## CD630_28410 (Amidohydrolase), Clostridioides difficile

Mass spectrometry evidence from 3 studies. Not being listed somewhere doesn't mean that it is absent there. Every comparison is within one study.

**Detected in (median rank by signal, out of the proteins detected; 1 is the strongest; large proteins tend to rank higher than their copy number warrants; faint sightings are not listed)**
cultured cells (Clostridioides difficile with Agathobacter rectalis): rank 600 of 1700 (1 study)
cultured cells: rank 960 of 1700 (2 studies, 890 to 1000)

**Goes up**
Clostridioides difficile 630 grown anaerobically in mGAM medium | co-culture with Agathobacter rectalis vs mono-culture | 1.7x (n=4)
spores of Clostridioides difficile 630 vs vegetative cells of Clostridioides difficile 630 grown in culture | spores vs vegetative cells | 28x (n=3)